Small molecules in cucumber pickles by positive-mode LC-MS/MS

Pickled cucumbers, which are preserved in brine or vinegar often with spices and colouring, were extracted with methanol and water and profiled by reverse-phase LC-MS/MS in positive ion mode. Identifications come from fragment-spectrum library matching and represent only part of the product's contents.

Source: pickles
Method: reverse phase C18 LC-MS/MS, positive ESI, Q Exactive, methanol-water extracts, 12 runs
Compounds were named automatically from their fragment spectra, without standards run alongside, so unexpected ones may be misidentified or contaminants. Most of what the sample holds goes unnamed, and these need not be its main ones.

Molecule	Runs identified in
Demethoxycurcumin	11/12
Loliolide	11/12
Tetrahydroharman-3-carboxylic acid	11/12
Azelaic acid	8/12
Pantothenic acid	6/12
Sebacic acid	6/12
Tyrosine	5/12
Coniferyl aldehyde	2/12
Feruloyltyramine	2/12
Suberic acid	2/12
Val-Tyr	2/12
Valylproline	2/12

Demethoxycurcumin is a curcuminoid from turmeric, which is commonly added to pickles for colour. The medium-chain dicarboxylic acids azelaic, suberic and sebacic acid are oxidation products of fatty acids.